CCT2 – T-complex protein 1 subunit beta in Macaca fascicularis [Q4R6F8]

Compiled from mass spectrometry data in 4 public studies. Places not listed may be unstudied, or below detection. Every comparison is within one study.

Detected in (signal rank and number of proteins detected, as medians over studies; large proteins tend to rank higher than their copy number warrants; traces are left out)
- sperm: no. 65 of 1500 (1 study)
- cerebral cortex: no. 280 of 5300 (1 study)
- spinal cord: no. 320 of 5200 (1 study)
- liver: no. 810 of 4300 (1 study)

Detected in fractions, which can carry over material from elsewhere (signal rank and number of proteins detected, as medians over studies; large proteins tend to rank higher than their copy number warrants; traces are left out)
- cerebral cortex, synaptosomes: no. 380 of 7900 (1 study)